Title: LYM2 (LysM domain-containing GPI-anchored protein 2), Arabidopsis thaliana [O23006]

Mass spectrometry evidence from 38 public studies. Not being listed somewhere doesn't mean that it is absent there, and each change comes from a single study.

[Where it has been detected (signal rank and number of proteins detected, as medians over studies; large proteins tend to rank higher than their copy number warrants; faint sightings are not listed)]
  seed  rank 800 of 4400 (2 studies, 670 to 930)
  dry seed  rank 770 of 2800 (1 study)
  root  rank 1300 of 6600 (5 studies, 900 to 2400)
  cultured cells  rank 1200 of 5100 (2 studies)
  leaf  rank 1300 of 3000 (4 studies, 830 to 1800)
  whole plant  rank 1700 of 4800 (4 studies, 1000 to 3500)
  leaf epidermis  rank 1900 of 3700 (1 study)
  shoot  rank 2500 of 6000 (3 studies, 2500 to 3000)
  seedling  rank 2300 of 5000 (12 studies, middle half 1800 to 2600)

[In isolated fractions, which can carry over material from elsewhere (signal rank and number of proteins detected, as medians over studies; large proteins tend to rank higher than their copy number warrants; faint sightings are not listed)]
  cultured cells, clathrin-coated vesicles  rank 320 of 3400 (1 study)
  leaf apoplast, apoplastic fluid (Arabidopsis thaliana with Albugo laibachii)  rank 330 of 2000 (1 study)
  leaf apoplast, apoplastic fluid  rank 340 of 1800 (1 study)
  leaf apoplast, apoplastic fluid (Arabidopsis thaliana with Albugo candida)  rank 400 of 2000 (1 study)
  root, plasma membrane  rank 730 of 4800 (1 study)
  leaf, membranes  rank 640 of 2600 (1 study)
  seed, polysomes  rank 1300 of 6400 (1 study)
  seed, monosomes  rank 1800 of 6300 (1 study)

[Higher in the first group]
  rosette leaves of hydroponically grown Arabidopsis thaliana Col-0 plants | iron deficiency vs control | 1.5-fold (n=4)
  leaves of 28-day-old Arabidopsis thaliana plants | pNHP1 line vs wild type | 2-fold (n=3)
  leaves of 28-day-old Arabidopsis thaliana plants | pNHP2 line vs wild type | 2.1-fold (n=3)
  12-day-old Arabidopsis thaliana seedlings | snap33-1 mutant vs wild type | 2-fold (n=3)
  whole Arabidopsis thaliana plants | var1-1 mutant vs wild type, under cold stress at 12 °C | 1.9-fold (n=3)
  Arabidopsis thaliana Col-0 plants | nitrogen starvation vs control with nitrogen | 2-fold (n=4)
  Arabidopsis thaliana plants | nitrogen starvation vs control with nitrogen, in atg5 knockout | 2-fold (n=4)
  Arabidopsis thaliana plants | nitrogen starvation vs control with nitrogen, in atg7 knockout | 2.6-fold (n=4)
  Arabidopsis thaliana plants | nitrogen starvation vs control with nitrogen, in atg8 nine-gene mutant | 1.7-fold (n=4)

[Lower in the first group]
  Arabidopsis thaliana suspension cell cultures | phosphate vs phosphate-starved | 1.6-fold (n=4)